# Mus musculus Ras GTPase-activating protein 4 (Rasa4)

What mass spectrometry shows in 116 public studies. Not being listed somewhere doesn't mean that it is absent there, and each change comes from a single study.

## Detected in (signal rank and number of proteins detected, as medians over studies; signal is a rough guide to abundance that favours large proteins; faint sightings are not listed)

nucleus pulposus [rank 660 of 4300 (1 study)]
bone marrow inflammatory monocytes [rank 900 of 6700 (1 study)]
fibroblasts [rank 1100 of 7900 (1 study)]
preosteoclasts [rank 960 of 5600 (1 study)]
AML cells [rank 1200 of 5600 (1 study)]
dorsal root ganglion macrophages [rank 670 of 1900 (1 study)]
subcutaneous adipose tissue [rank 1500 of 8700 (1 study)]
visceral adipose tissue [rank 1600 of 8700 (1 study)]
bone marrow-derived macrophages [rank 1500 of 6200 (8 studies, middle half 1400 to 1800)]
spinal cord macrophages [rank 1900 of 8400 (1 study)]
osteoclasts [rank 1200 of 3400 (1 study)]
calvarial osteoblasts [rank 1500 of 4800 (1 study)]
RAW264.7 cells [rank 1600 of 5300 (3 studies, 1000 to 2500)]
Th17 cells [rank 1900 of 6000 (1 study)]
cultured microglia [rank 2200 of 7000 (1 study)]
bone marrow monocytes [rank 1800 of 4100 (1 study)]
monocytic MDSCs [rank 1200 of 1900 (1 study)]
MutuDC cells [rank 2300 of 6400 (1 study)]
back skin dermis [rank 1300 of 1900 (1 study)]
colon [rank 2800 of 8800 (3 studies, 1500 to 4200)]
ML-1 cells [rank 2600 of 7000 (1 study)]
cortical GFP-negative cells [rank 2200 of 4700 (1 study)]
brown adipose tissue [rank 3000 of 7900 (1 study)]
microglia [rank 2700 of 6300 (7 studies, 2100 to 4800)]
γδT17 cells [rank 2700 of 6100 (1 study)]
jejunum [rank 2600 of 5400 (3 studies, 1800 to 3500)]
gonadal white adipocytes [rank 3100 of 7600 (1 study)]
primary myoblasts [rank 2600 of 5000 (2 studies, 2500 to 2600)]
splenic red pulp macrophages [rank 3000 of 6400 (1 study)]
macrophages [rank 2900 of 5500 (2 studies, 2300 to 3500)]
Hoxb8-derived macrophages [rank 2800 of 5100 (2 studies, 2700 to 3000)]
immortalized bone marrow-derived macrophages [rank 2700 of 4800 (2 studies, 2100 to 3400)]
striatum [rank 3600 of 7800 (1 study)]
C2C12 cells [rank 3500 of 7200 (1 study)]
activated splenocytes [rank 3000 of 5000 (1 study)]
spleen [rank 3900 of 8100 (7 studies, 1700 to 4600)]
lymph node T cells [rank 3600 of 7000 (1 study)]
CD8 T cells [rank 3600 of 6700 (3 studies, 3400 to 4600)]
muscle stem cells [rank 3700 of 6900 (1 study)]
NIH-3T3 cells [rank 3400 of 5700 (5 studies, 2200 to 3600)]
embryonic stem cells [rank 3800 of 7200 (1 study)]
liver sinusoidal endothelial cells [rank 3700 of 6500 (1 study)]
epididymal white adipose tissue [rank 3800 of 6700 (2 studies, 3000 to 4500)]
colon epithelial cells [rank 3900 of 7300 (2 studies, 3700 to 4200)]
intestinal epithelial cells [rank 3900 of 7300 (1 study)]
N9 microglia [rank 3800 of 6300 (1 study)]
cytotoxic T cells [rank 3900 of 6700 (2 studies, 3500 to 4200)]
IMG microglial cells [rank 4200 of 7700 (2 studies, 4000 to 4400)]
E0771 cells [rank 3700 of 6000 (1 study)]
cortical astrocytes [rank 4000 of 6500 (1 study)]
sciatic nerve [rank 4100 of 6700 (2 studies, 3800 to 4400)]
ileum [rank 3900 of 6100 (1 study)]
proximal colon [rank 3900 of 5900 (1 study)]
embryonic fibroblasts [rank 4200 of 6900 (9 studies, middle half 2500 to 4300)]
LLC cells [rank 3800 of 5500 (1 study)]
CD4+ T cells [rank 4400 of 7100 (2 studies, 4200 to 4500)]
distal colon [rank 4100 of 6000 (1 study)]
J774A.1 cells [rank 4100 of 5900 (1 study)]
tenocytes [rank 4200 of 6200 (1 study)]
T cells [rank 4600 of 7400 (1 study)]
diaphragm [rank 4300 of 6100 (1 study)]
B cells [rank 4800 of 7500 (1 study)]
lung [rank 5500 of 9100 (3 studies, 2800 to 6200)]
kidney [rank 6700 of 11000 (1 study)]

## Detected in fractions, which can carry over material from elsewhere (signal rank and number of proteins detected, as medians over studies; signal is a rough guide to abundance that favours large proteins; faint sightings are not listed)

bone marrow, membranes [rank 1300 of 8500 (1 study)]
RAW264.7 cells, phagosomes [rank 830 of 2800 (1 study)]
bone marrow, cytoplasm [rank 1500 of 7300 (1 study)]

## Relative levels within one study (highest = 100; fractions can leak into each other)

cultured microglia 100, microglia 64, BV-2 cells 1

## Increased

LPS and IL-4 (24 h) vs naive — CD19+ B cells sorted from lymph nodes of adult C57BL/6 mice — 2.4× (n=3)
TLR9 ligand added vs none, in wild-type B cells stimulated with anti-IgM and anti-CD40 — splenic CD23+ B cells from mice, purified and stimulated in vitro — 1.4× (n=4)
TLR9 ligand added vs none, in Rock1 knockout B cells stimulated with anti-IgM and anti-CD40 — splenic CD23+ B cells from mice, purified and stimulated in vitro — 1.5× (n=4)
anti-CD40 + IL-4 (40 h) vs naive — B cells purified from lymph nodes of adult C57BL/6 mice — 2.5× (n=3)
anti-IgM + anti-CD40 (40 h) vs naive — B cells purified from lymph nodes of adult C57BL/6 mice — 9.2× (n=3)
anti-IgM + anti-CD40 + IL-4 (40 h) vs naive — B cells purified from lymph nodes of adult C57BL/6 mice — 3.9× (n=3)
GATA-2 -77 enhancer mutant vs wild type — FACS-sorted blood progenitor cells from mice — quantified only in -77 mutant (n=3)
Compound 27 Elovl1 inhibitor (5 days) vs vehicle — cytoplasmic fraction of bone marrow cells from INR leukemic mice co-cultured with bone marrow endothelial cells — 1.5× (n=3)
Compound 27 Elovl1 inhibitor (7 days) vs vehicle — membrane fraction of bone marrow cells from INR leukemic mice co-cultured with bone marrow endothelial cells — 2.3× (n=3)
LPS (48 h) vs untreated, wild type — bone marrow-derived macrophages from mice — 1.7× (n=3)
LPS (10 ng/ml, 24 h) vs untreated — bone marrow-derived macrophages differentiated in vitro with M-CSF from C57BL/6J mice — 1.6× (n=4)
50 nM rapamycin (40 h) vs DMSO in Ctu1 knockout cells — mouse EPP2 pancreatic cancer cells with doxycycline-induced Cas9 — 2.2× (n=5)
50 nM rapamycin (40 h) vs DMSO in Elp3 knockout cells — mouse EPP2 pancreatic cancer cells with doxycycline-induced Cas9 — 2.3× (n=5)
Pam3CSK4 priming then transfected Kdo2-lipid A vs untreated — immortalized bone-marrow-derived macrophages from mice — 1.5× (n=3)
CDAHFD vs regular chow — liver of mice — quantified only in CDAHFD (n=6)
bleomycin (21 days) vs PBS, in wild type — lung of adult C57BL/6J mice — 1.4× (n=3)
Neisseria OMVs (50 µg/mL, 24 h) vs PBS — mouse macrophages in culture — 2.1× (n=3)
LPS (100 ng/ml, 24 h) vs untrained — macrophages differentiated in culture from mouse Hoxb8 progenitors with M-CSF — 3.1× (n=4)
poly(I:C) (10 µg/ml, 24 h) vs untrained — macrophages differentiated in culture from mouse Hoxb8 progenitors with M-CSF — 3.7× (n=4)
CpG vs mock — MutuDC dendritic cell line from mouse — 1.7× (n=3)
cerulein-induced acute pancreatitis vs sham — pancreas of mice — 2.6× (n=6)
IFN-γ activation vs resting — phagosomes isolated from RAW264.7 mouse macrophages — 3.6× (n=3)
4 weeks vs 1 week of age — spleen of C57BL/6J mice — 2.4× (n=10)

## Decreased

activated vs naive — primary B cells from mouse lymph nodes — quantified only in Naive (n=3)
voluntary wheel running vs sedentary, female mice at ZT4 — biceps femoris muscle of young mice — 1.6× (n=3)
Zbed6 knockout vs wild type — C2C12 mouse myoblast cells — 1.6×
day 3 vs day 0 of reprogramming, wild-type — mouse embryonic fibroblasts and early iPSC colonies during reprogramming with Yamanaka factors — 3.6× (n=3)
day 3 vs day 0 of reprogramming, CYLD-deficient — mouse embryonic fibroblasts and early iPSC colonies during reprogramming with Yamanaka factors — 4.9× (n=3)
72 h of epiblast-like cell induction vs untreated — mouse embryonic stem cells (E14TG2a) differentiated towards epiblast-like cells — 7.1× (n=4)
CCDC134 knockout vs control sgRen — Hoxb8-immortalized myeloid progenitors from C57BL/6 mice differentiated into macrophages in culture — 3.4× (n=4)
Kdm5b knockout pool vs wild type, both with LPS for 24 h — immortalized adult-derived mouse microglial (IMG) cells — 1.6× (n=3)

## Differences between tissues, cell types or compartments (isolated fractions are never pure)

MoVes vs small EVs — extracellular vesicles from mouse 4T1 breast cancer cells — 3.7× lower (n=3)
GFP-positive interneurons vs GFP-negative cells, both sham — Mus musculus — 4.8× higher (n=6)
pDC vs cDC2 — Mus musculus — 1.9× lower (n=4)

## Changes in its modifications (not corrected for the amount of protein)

S587 phosphorylation (Q6PFQ7): HBSS starvation (1 h) vs fed DMEM, in ULK1-re-expressing cells — ULK1/ULK2 double knockout mouse embryonic fibroblasts — 1.9× higher (n=5)
Y29 phosphotyrosine (Q6PFQ7): Fgfr2 lacking exon 18 vs full-length Fgfr2 — mouse NMuMG mammary epithelial cells stably expressing the indicated construct — 1.8× higher (n=3)